Title: Cavia porcellus Collagen type VIII alpha 1 chain (COL8A1)

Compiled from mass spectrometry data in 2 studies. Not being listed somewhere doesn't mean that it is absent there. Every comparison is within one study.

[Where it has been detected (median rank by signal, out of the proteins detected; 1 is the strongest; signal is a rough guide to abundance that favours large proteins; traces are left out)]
  sclera [#2100 of 6100 (1 study)]
  choroid [#2300 of 6700 (1 study)]

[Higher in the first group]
  aortic constriction plus isoproterenol heart failure vs sham control — left ventricle free wall of guinea pig hearts — 1.7× (n=4)